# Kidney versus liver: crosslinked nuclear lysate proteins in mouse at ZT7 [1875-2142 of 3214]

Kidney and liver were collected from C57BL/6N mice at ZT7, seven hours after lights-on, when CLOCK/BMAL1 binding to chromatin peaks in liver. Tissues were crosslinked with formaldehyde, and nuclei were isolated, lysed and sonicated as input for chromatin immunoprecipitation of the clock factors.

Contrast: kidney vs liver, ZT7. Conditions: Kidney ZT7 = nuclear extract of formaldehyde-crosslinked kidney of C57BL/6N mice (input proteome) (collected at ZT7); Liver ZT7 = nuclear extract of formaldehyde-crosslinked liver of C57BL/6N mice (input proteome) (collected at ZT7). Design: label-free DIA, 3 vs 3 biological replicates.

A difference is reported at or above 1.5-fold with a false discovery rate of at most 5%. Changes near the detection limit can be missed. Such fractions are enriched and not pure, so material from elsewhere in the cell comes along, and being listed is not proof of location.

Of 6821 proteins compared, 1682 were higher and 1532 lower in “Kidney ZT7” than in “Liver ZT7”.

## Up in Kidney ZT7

| Gene | Accession | Protein name | Fold change |
| --- | --- | --- | --- |
| Nherf1 | P70441 | Na(+)/H(+) exchange regulatory cofactor NHE-RF1 | 2.5x |
| Sae1 | Q9R1T2 | SUMO-activating enzyme subunit 1 | 2.5x |
| Xylb | Q3TNA1 | Xylulose kinase | 2.5x |
| Pcmt1 | P23506 | Protein-L-isoaspartate(D-aspartate) O-methyltransferase | 2.5x |
| Mrpl55 | Q9CZ83 | Large ribosomal subunit protein mL55 | 2.5x |
| Glyat | Q91XE0 | Glycine N-acyltransferase | 2.5x |
| Apoa2 | P09813 | Apolipoprotein A-II | 2.5x |
| Igf2bp2 | Q5SF07 | Insulin-like growth factor 2 mRNA-binding protein 2 | 2.5x |
| Akr1b8 | P45377 | Aldose reductase-related protein 2 | 2.5x |
| Ppme1 | Q8BVQ5 | Protein phosphatase methylesterase 1 | 2.5x |
| H2ac21 | Q64522 | Histone H2A type 2-B | 2.5x |
| Gatc | Q8CBY0 | Glutamyl-tRNA(Gln) amidotransferase subunit C, mitochondrial | 2.5x |
| Cd5l | Q9QWK4 | CD5 antigen-like | 2.5x |
| Cavin2 | Q63918 | Caveolae-associated protein 2 | 2.5x |
| Ecsit | Q9QZH6 | Evolutionarily conserved signaling intermediate in Toll pathway, mitochondrial | 2.5x |
| Bacc1 | Q9DCT6 | BPTF-associated chromatin complex component 1 | 2.5x |
| Cd81 | P35762 | CD81 antigen | 2.5x |
| Pak2 | Q8CIN4 | Serine/threonine-protein kinase PAK 2 | 2.5x |
| Senp8 | Q9D2Z4 | Sentrin-specific protease 8 | 2.5x |
| Etfb | Q9DCW4 | Electron transfer flavoprotein subunit beta | 2.5x |
| Snx4 | Q91YJ2 | Sorting nexin-4 | 2.5x |
| C1qbp | O35658 | Complement component 1 Q subcomponent-binding protein, mitochondrial | 2.5x |
| Acad10 | Q8K370 | Acyl-CoA dehydrogenase family member 10 | 2.5x |
| Cstb | Q62426 | Cystatin-B | 2.5x |
| Oxld1 | Q9CR10 | Oxidoreductase-like domain-containing protein 1 | 2.5x |
| Fnbp1l | Q8K012 | Formin-binding protein 1-like | 2.5x |
| Map1lc3b | Q9CQV6 | Microtubule-associated protein 1 light chain 3 beta | 2.5x |
| Timm10b | Q9WV96 | Mitochondrial import inner membrane translocase subunit Tim10 B | 2.5x |
| Ehd1 | Q9WVK4 | EH domain-containing protein 1 | 2.5x |
| Mrpl52 | Q9D0Y8 | Large ribosomal subunit protein mL52 | 2.5x |
| Prelp | Q9JK53 | Prolargin | 2.5x |
| Nln | Q91YP2 | Neurolysin, mitochondrial | 2.5x |
| Tha1 | Q6XPS7 | L-threonine aldolase | 2.5x |
| Glrx5 | Q80Y14 | Glutaredoxin-related protein 5, mitochondrial | 2.5x |
| Tmem59 | Q9QY73 | Transmembrane protein 59 | 2.5x |
| Ahcyl2 | Q68FL4 | Putative adenosylhomocysteinase 3 | 2.5x |
| Pdhx | Q8BKZ9 | Pyruvate dehydrogenase protein X component, mitochondrial | 2.5x |
| Pbxip1 | Q3TVI8 | Pre-B-cell leukemia transcription factor-interacting protein 1 | 2.5x |
| Dnajc9 | Q91WN1 | DnaJ homolog subfamily C member 9 | 2.5x |
| Arfip1 | G5E8V9 | Arfaptin-1 | 2.5x |
| Gabarapl2 | P60521 | Gamma-aminobutyric acid receptor-associated protein-like 2 | 2.5x |
| Tubb4a | Q9D6F9 | Tubulin beta-4A chain | 2.5x |
| Arhgef5 | E9Q7D5 | Rho guanine nucleotide exchange factor 5 | 2.5x |
| Adgrf5 | G5E8Q8 | Adhesion G protein-coupled receptor F5 | 2.4x |
| Nucb1 | Q02819 | Nucleobindin-1 | 2.4x |
| Smap1 | Q91VZ6 | Stromal membrane-associated protein 1 | 2.4x |
| Ndufs7 | Q9DC70 | NADH dehydrogenase [ubiquinone] iron-sulfur protein 7, mitochondrial | 2.4x |
| Tomm22 | Q9CPQ3 | Mitochondrial import receptor subunit TOM22 homolog | 2.4x |
| Pcnt | P48725 | Pericentrin | 2.4x |
| Dennd1a | Q8K382 | DENN domain-containing protein 1A | 2.4x |
| Cadm1 | Q8R5M8 | Cell adhesion molecule 1 | 2.4x |
| Capn2 | O08529 | Calpain-2 catalytic subunit | 2.4x |
| Tmed1 | Q3V009 | Transmembrane emp24 domain-containing protein 1 | 2.4x |
| Plekhf2 | Q91WB4 | Pleckstrin homology domain-containing family F member 2 | 2.4x |
| Fbxo7 | Q3U7U3 | F-box only protein 7 | 2.4x |
| Acot8 | P58137 | Acyl-coenzyme A thioesterase 8 | 2.4x |
| Cnn3 | Q9DAW9 | Calponin-3 | 2.4x |
| Fabp7 | P51880 | Fatty acid-binding protein, brain | 2.4x |
| Plpbp | Q9Z2Y8 | Pyridoxal phosphate homeostasis protein | 2.4x |
| Rras2 | P62071 | Ras-related protein R-Ras2 | 2.4x |
| Chd3 | B1AR17 | DNA helicase | 2.4x |
| Vezf1 | Q5SXC4 | Vascular endothelial zinc finger 1 | 2.4x |
| Lipg | Q9WVG5 | Endothelial lipase | 2.4x |
| Col14a1 | Q80X19 | Collagen alpha-1(XIV) chain | 2.4x |
| Cox7c | P17665 | Cytochrome c oxidase subunit 7C, mitochondrial | 2.4x |
| Cd2ap | Q9JLQ0 | CD2-associated protein | 2.4x |
| Plekha6 | Q7TQG1 | Pleckstrin homology domain-containing family A member 6 | 2.4x |
| Pecr | Q99MZ7 | Peroxisomal trans-2-enoyl-CoA reductase | 2.4x |
| Tyw3 | Q8BSA9 | tRNA wybutosine-synthesizing protein 3 homolog | 2.4x |
| Iba57 | Q8CAK1 | Iron-sulfur cluster assembly factor IBA57, mitochondrial | 2.4x |
| Wars1 | P32921 | Tryptophan--tRNA ligase, cytoplasmic | 2.4x |
| Rnf11 | Q9QYK7 | RING finger protein 11 | 2.4x |
| Dld | O08749 | Dihydrolipoyl dehydrogenase, mitochondrial | 2.4x |
| Calcoco1 | Q8CGU1 | Calcium-binding and coiled-coil domain-containing protein 1 | 2.4x |
| Suclg2 | Q9Z2I8 | Succinate--CoA ligase [GDP-forming] subunit beta, mitochondrial | 2.4x |
| Cyp3a11 | Q64459 | Cytochrome P450 3A11 | 2.4x |
| Cfap418 | Q3UJP5 | Cilia- and flagella-associated protein 418 | 2.4x |
| Adam10 | O35598 | Disintegrin and metalloproteinase domain-containing protein 10 | 2.4x |
| Irf2bpl | Q8K3X4 | Probable E3 ubiquitin-protein ligase IRF2BPL | 2.4x |
| Aplp2 | Q06335 | Amyloid beta precursor like protein 2 | 2.4x |
| Serpinb9 | O08797 | Leukocyte elastase inhibitor | 2.4x |
| Erlin2 | Q8BFZ9 | Erlin-2 | 2.4x |
| Vcl | Q64727 | Vinculin | 2.4x |
| Rwdd2b | Q99M03 | RWD domain-containing protein 2B | 2.4x |
| Patj | Q63ZW7 | InaD-like protein | 2.4x |
| Naxe | Q8K4Z3 | NAD(P)H-hydrate epimerase | 2.4x |
| Vbp1 | P61759 | Prefoldin subunit 3 | 2.4x |
| Bbx | Q8VBW5 | HMG box transcription factor BBX | 2.4x |
| Atp4a | Q64436 | Potassium-transporting ATPase alpha chain 1 | 2.4x |
| Glb1 | P23780 | Beta-galactosidase | 2.4x |
| Sptan1 | P16546 | Spectrin alpha chain, non-erythrocytic 1 | 2.4x |
| Pdp2 | Q504M2 | [Pyruvate dehydrogenase [acetyl-transferring]]-phosphatase 2, mitochondrial | 2.4x |
| Uba2 | Q9Z1F9 | SUMO-activating enzyme subunit 2 | 2.4x |
| Cbx5 | Q61686 | Chromobox protein homolog 5 | 2.4x |
| Hibadh | Q99L13 | 3-hydroxyisobutyrate dehydrogenase, mitochondrial | 2.4x |
| Cntln | A2AM05 | Centlein | 2.4x |
| Hspd1 | P63038 | 60 kDa heat shock protein, mitochondrial | 2.4x |
| Opa1 | P58281 | Dynamin-like GTPase OPA1, mitochondrial | 2.4x |
| Ctsl | P06797 | Procathepsin L | 2.4x |
| Tmem102 | Q3UPR7 | Transmembrane protein 102 | 2.4x |
| Ufsp1 | Q9CZP0 | Ufm1-specific protease 1 | 2.4x |
| Mtnd5 | P03921 | NADH-ubiquinone oxidoreductase chain 5 | 2.4x |
| Nkiras2 | Q9CR56 | NF-kappa-B inhibitor-interacting Ras-like protein 2 | 2.4x |
| Adam17 | Q9Z0F8 | Disintegrin and metalloproteinase domain-containing protein 17 | 2.3x |
| Dhfr | P00375 | Dihydrofolate reductase | 2.3x |
| Camk2d | Q6PHZ2 | Calcium/calmodulin-dependent protein kinase type II subunit delta | 2.3x |
| Mxra8 | Q9DBV4 | Matrix remodeling-associated protein 8 | 2.3x |
| Uqcrq | Q9CQ69 | Cytochrome b-c1 complex subunit 8 | 2.3x |
| Myh14 | Q6URW6 | Myosin-14 | 2.3x |
| Ces1f | Q91WU0 | Carboxylesterase 1F | 2.3x |
| Ptprg | Q05909 | Receptor-type tyrosine-protein phosphatase gamma | 2.3x |
| Hspb1 | P14602 | Heat shock protein beta-1 | 2.3x |
| Ndufb8 | Q9D6J5 | NADH dehydrogenase [ubiquinone] 1 beta subcomplex subunit 8, mitochondrial | 2.3x |
| Cep350 | E9Q309 | Centrosome-associated protein 350 | 2.3x |
| Maf | P54843 | Transcription factor Maf | 2.3x |
| Fbln5 | Q9WVH9 | Fibulin-5 | 2.3x |
| Ywhab | Q9CQV8 | 14-3-3 protein beta/alpha | 2.3x |
| Lgmn | O89017 | Legumain | 2.3x |
| Hikeshi | Q9DD02 | Protein Hikeshi | 2.3x |
| Dnajc13 | G3X922 | Isoform of D4AFX7, DnaJ heat shock protein family (Hsp40) member C13 | 2.3x |
| Dmxl1 | Q6PNC0 | DmX-like protein 1 | 2.3x |
| Camk1 | Q91YS8 | Calcium/calmodulin-dependent protein kinase type 1 | 2.3x |
| Clint1 | Q99KN9 | Clathrin interactor 1 | 2.3x |
| Gsr | P47791 | Glutathione reductase, mitochondrial | 2.3x |
| Rnaset2a/Rnaset2b | C0HKG5 | Ribonuclease T2-A | 2.3x |
| Get3 | O54984 | ATPase GET3 | 2.3x |
| Syne3 | Q4FZC9 | Nesprin-3 | 2.3x |
| Krt19 | P19001 | Keratin, type I cytoskeletal 19 | 2.3x |
| Cdc42bpg | Q80UW5 | Serine/threonine-protein kinase MRCK gamma | 2.3x |
| Ndufa9 | Q9DC69 | NADH dehydrogenase [ubiquinone] 1 alpha subcomplex subunit 9, mitochondrial | 2.3x |
| Trappc10 | Q3TLI0 | Trafficking protein particle complex subunit 10 | 2.3x |
| Cox6a1 | P43024 | Cytochrome c oxidase subunit 6A1, mitochondrial | 2.3x |
| Ndufa4 | Q62425 | Cytochrome c oxidase subunit NDUFA4 | 2.3x |
| P4ha1 | Q60715 | Prolyl 4-hydroxylase subunit alpha-1 | 2.3x |

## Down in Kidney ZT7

| Gene name | Accession | Protein name | Fold change |
| --- | --- | --- | --- |
| Rpl31 | P62900 | Large ribosomal subunit protein eL31 | 2.3x |
| Hbs1l | Q69ZS7 | HBS1-like protein | 2.3x |
| Endog | O08600 | Endonuclease G, mitochondrial | 2.3x |
| Abhd3 | Q91ZH7 | Phospholipase ABHD3 | 2.3x |
| Tle4 | Q62441 | Transducin-like enhancer protein 4 | 2.3x |
| Jak1 | P52332 | Tyrosine-protein kinase JAK1 | 2.3x |
| Prpsap1 | Q9D0M1 | Phosphoribosyl pyrophosphate synthase-associated protein 1 | 2.3x |
| Mga | A2AWL7 | MAX gene-associated protein | 2.3x |
| Upf2 | A2AT37 | Regulator of nonsense transcripts 2 | 2.3x |
| Bin2 | D3Z6Q9 | Bridging integrator 2 | 2.3x |
| Tbc1d2b | Q3U0J8 | TBC1 domain family member 2B | 2.3x |
| Srp54 | P14576 | Signal recognition particle subunit SRP54 | 2.3x |
| Rps24 | P62849 | Small ribosomal subunit protein eS24 | 2.3x |
| Tcf25 | Q8R3L2 | Ribosome quality control complex subunit TCF25 | 2.3x |
| Pabpc4 | Q6PHQ9 | Polyadenylate-binding protein | 2.3x |
| Pex5 | O09012 | Peroxisomal targeting signal 1 receptor | 2.3x |
| Cybc1 | Q3TYS2 | Cytochrome b-245 chaperone 1 | 2.3x |
| Rtf2 | Q99K95 | Replication termination factor 2 | 2.3x |
| Eml4 | Q3UMY5 | Echinoderm microtubule-associated protein-like 4 | 2.3x |
| Dmgdh | Q9DBT9 | Dimethylglycine dehydrogenase, mitochondrial | 2.3x |
| Dhx29 | Q6PGC1 | ATP-dependent RNA helicase DHX29 | 2.3x |
| Eef1a1 | P10126 | Elongation factor 1-alpha 1 | 2.3x |
| Rpl22 | P67984 | Large ribosomal subunit protein eL22 | 2.3x |
| Topors | Q80Z37 | E3 ubiquitin-protein ligase Topors | 2.3x |
| Stk11 | Q9WTK7 | Serine/threonine-protein kinase STK11 | 2.3x |
| Rps25 | P62852 | Small ribosomal subunit protein eS25 | 2.3x |
| Dhx36 | Q8VHK9 | ATP-dependent DNA/RNA helicase DHX36 | 2.3x |
| Tbx3 | P70324 | T-box transcription factor TBX3 | 2.3x |
| Nup37 | Q9CWU9 | Nucleoporin Nup37 | 2.3x |
| Srp14 | P16254 | Signal recognition particle 14 kDa protein | 2.2x |
| Myo1e | E9Q634 | Unconventional myosin-Ie | 2.2x |
| N4bp2l2 | Q8JZS6 | NEDD4-binding protein 2-like 2 | 2.2x |
| Dnaaf5 | B9EJR8 | Dynein axonemal assembly factor 5 | 2.2x |
| Tapbpl | Q8VD31 | Tapasin-related protein | 2.2x |
| Rrp12 | Q6P5B0 | RRP12-like protein | 2.2x |
| Gnpnat1 | Q9JK38 | Glucosamine 6-phosphate N-acetyltransferase | 2.2x |
| Srp19 | G5E8T3 | Isoform of Q9D7A6, Signal recognition particle 19 kDa protein | 2.2x |
| Cdk5rap3 | Q99LM2 | CDK5 regulatory subunit-associated protein 3 | 2.2x |
| Rpl34 | Q9D1R9 | Large ribosomal subunit protein eL34 | 2.2x |
| Cul4a | Q3TCH7 | Cullin-4A | 2.2x |
| Nup160 | Q9Z0W3 | Nuclear pore complex protein Nup160 | 2.2x |
| Vps13c | Q8BX70 | Intermembrane lipid transfer protein VPS13C | 2.2x |
| Mcc | E9PWI3 | Isoform of G3UW40, Mutated in colorectal cancers | 2.2x |
| Arhgef10l | A2AWP8 | Rho guanine nucleotide exchange factor 10-like protein | 2.2x |
| Cntnap4 | Q99P47 | Contactin-associated protein-like 4 | 2.2x |
| Mgmt | P26187 | Methylated-DNA--protein-cysteine methyltransferase | 2.2x |
| Mtus1 | Q5HZI1 | Microtubule-associated tumor suppressor 1 homolog | 2.2x |
| Aifm2 | Q8BUE4 | Ferroptosis suppressor protein 1 | 2.2x |
| Lars1 | Q8BMJ2 | Leucine--tRNA ligase, cytoplasmic | 2.2x |
| Ptbp3 | Q8BHD7 | Polypyrimidine tract-binding protein 3 | 2.2x |
| Gstz1 | Q9WVL0 | Maleylacetoacetate isomerase | 2.2x |
| Plxnb1 | Q8CJH3 | Plexin-B1 | 2.2x |
| Dixdc1 | Q80Y83 | Dixin | 2.2x |
| Ints1 | Q6P4S8 | Integrator complex subunit 1 | 2.2x |
| Nadsyn1 | Q711T7 | Glutamine-dependent NAD(+) synthetase | 2.2x |
| Lpcat3 | Q91V01 | Lysophospholipid acyltransferase 5 | 2.2x |
| Tmem259 | Q8CIV2 | Membralin | 2.2x |
| Q8WUR0 | Q8WUR0 | Protein C19orf12 homolog | 2.2x |
| Gstm7 | Q80W21 | Glutathione S-transferase Mu 7 | 2.2x |
| Setdb1 | O88974 | Histone-lysine N-methyltransferase SETDB1 | 2.2x |
| H2-K1 | P01901 | H-2 class I histocompatibility antigen, K-B alpha chain | 2.2x |
| Cdipt | Q8VDP6 | CDP-diacylglycerol--inositol 3-phosphatidyltransferase | 2.2x |
| Hadha | Q8BMS1 | Trifunctional enzyme subunit alpha, mitochondrial | 2.2x |
| Tor1a | Q9ER39 | Torsin-1A | 2.2x |
| Ptdss1 | Q99LH2 | Phosphatidylserine synthase 1 | 2.2x |
| H2ac20/Hist2h2aa1 | Q64523 | Histone H2A type 2-C | 2.2x |
| Dhx16 | G3X8X0 | RNA helicase | 2.2x |
| Bysl | O54825 | Bystin | 2.2x |
| Rhbdf2 | Q80WQ6 | Inactive rhomboid protein 2 | 2.2x |
| Dis3 | Q9CSH3 | Exosome complex exonuclease RRP44 | 2.2x |
| Znf622 | Q91VY9 | Cytoplasmic 60S subunit biogenesis factor ZNF622 | 2.2x |
| Rpl7l1 | Q9D8M4 | Large ribosomal subunit protein uL30-like 1 | 2.2x |
| Eif2b5 | Q8CHW4 | Translation initiation factor eIF2B subunit epsilon | 2.2x |
| Myo9b | Q9QY06 | Unconventional myosin-IXb | 2.2x |
| Ddx39b | Q9Z1N5 | Spliceosome RNA helicase Ddx39b | 2.2x |
| Apoe | P08226 | Apolipoprotein E | 2.2x |
| Mtss1 | Q8R1S4 | Protein MTSS 1 | 2.2x |
| Rpp25l | Q99JH1 | Ribonuclease P protein subunit p25-like protein | 2.2x |
| Ipo8 | Q7TMY7 | Importin-8 | 2.2x |
| Aqr | Q8CFQ3 | RNA helicase aquarius | 2.2x |
| Wdr12 | Q9JJA4 | Ribosome biogenesis protein WDR12 | 2.2x |
| Crybg1 | A0A0G2JG52 | Crystallin beta-gamma domain containing 1 | 2.2x |
| Ftl1 | P29391 | Ferritin light chain 1 | 2.2x |
| Cpeb2 | Q812E0 | Cytoplasmic polyadenylation element-binding protein 2 | 2.2x |
| Sdsl | Q8R238 | Serine dehydratase-like | 2.2x |
| Xpo7 | Q9EPK7 | Exportin-7 | 2.2x |
| Ascc1 | Q9D8Z1 | Activating signal cointegrator 1 complex subunit 1 | 2.1x |
| Secisbp2l | Q6A098 | Selenocysteine insertion sequence-binding protein 2-like | 2.1x |
| Kti12 | Q9D1R2 | Protein KTI12 homolog | 2.1x |
| Ap2s1 | P62743 | AP-2 complex subunit sigma | 2.1x |
| Fndc3b | Q6NWW9 | Fibronectin type III domain-containing protein 3B | 2.1x |
| Sfmbt1 | Q9JMD1 | Scm-like with four MBT domains protein 1 | 2.1x |
| Nbas | E9Q411 | Neuroblastoma amplified sequence | 2.1x |
| Mrto4 | Q9D0I8 | mRNA turnover protein 4 homolog | 2.1x |
| Luc7l | Q9CYI4 | Putative RNA-binding protein Luc7-like 1 | 2.1x |
| Nudt16 | Q6P3D0 | U8 snoRNA-decapping enzyme | 2.1x |
| Azgp1 | Q64726 | Zinc-alpha-2-glycoprotein | 2.1x |
| Ints4 | Q8CIM8 | Integrator complex subunit 4 | 2.1x |
| Nipsnap1 | O55125 | Protein NipSnap homolog 1 | 2.1x |
| Itpr2 | Q9Z329 | Inositol 1,4,5-trisphosphate-gated calcium channel ITPR2 | 2.1x |
| Alg2 | Q9DBE8 | Alpha-1,3/1,6-mannosyltransferase ALG2 | 2.1x |
| Pald1 | P70261 | Paladin | 2.1x |
| Dhrs13 | Q5SS80 | Dehydrogenase/reductase SDR family member 13 | 2.1x |
| Eef1d | P57776 | Elongation factor 1-delta | 2.1x |
| Larp1 | Q6ZQ58 | La-related protein 1 | 2.1x |
| Rmdn3 | Q3UJU9 | Regulator of microtubule dynamics protein 3 | 2.1x |
| Eif4g1 | Q6NZJ6 | Eukaryotic translation initiation factor 4 gamma 1 | 2.1x |
| Dlc1 | Q9R0Z9 | Rho GTPase-activating protein 7 | 2.1x |
| Ptpn1 | P35821 | Tyrosine-protein phosphatase non-receptor type 1 | 2.1x |
| Arap1 | Q4LDD4 | Arf-GAP with Rho-GAP domain, ANK repeat and PH domain-containing protein 1 | 2.1x |
| Sos1 | Q62245 | Son of sevenless homolog 1 | 2.1x |
| Igfals | P70389 | Insulin-like growth factor-binding protein complex acid labile subunit | 2.1x |
| Gstm4 | Q8R5I6 | Glutathione S-transferase Mu 4 | 2.1x |
| Lclat1 | Q3UN02 | Lysocardiolipin acyltransferase 1 | 2.1x |
| Stat1 | P42225 | Signal transducer and activator of transcription 1 | 2.1x |
| Pstpip2 | Q99M15 | Proline-serine-threonine phosphatase-interacting protein 2 | 2.1x |
| Wapl | Q65Z40 | Wings apart-like protein homolog | 2.1x |
| Vav1 | P27870 | Proto-oncogene vav | 2.1x |
| Ngp | O08692 | Neutrophilic granule protein | 2.1x |
| Rab9a | Q9R0M6 | Ras-related protein Rab-9A | 2.1x |
| Rars1 | Q9D0I9 | Arginine--tRNA ligase, cytoplasmic | 2.1x |
| Abcb1a | P21447 | ATP-dependent translocase ABCB1 | 2.1x |
| Kif1b | Q60575 | Kinesin-like protein KIF1B | 2.1x |
| Nom1 | Q3UFM5 | Nucleolar MIF4G domain-containing protein 1 | 2.1x |
| Plscr1 | Q9JJ00 | Phospholipid scramblase 1 | 2.1x |
| Acaa1b | Q8VCH0 | 3-ketoacyl-CoA thiolase B, peroxisomal | 2.1x |
| Trrap | Q80YV3 | Transformation/transcription domain-associated protein | 2.1x |
| Nop58 | Q6DFW4 | Nucleolar protein 58 | 2.1x |
| Ercc2 | O08811 | General transcription and DNA repair factor IIH helicase subunit XPD | 2.1x |
| Cnot11 | Q9CWN7 | CCR4-NOT transcription complex subunit 11 | 2.1x |
| Ltn1 | Q6A009 | E3 ubiquitin-protein ligase listerin | 2.1x |
| Eva1a | Q91WM6 | Protein eva-1 homolog A | 2.1x |
| Rps5 | P97461 | Small ribosomal subunit protein uS7 | 2.1x |
| Epm2aip1 | Q8VEH5 | EPM2A-interacting protein 1 | 2.1x |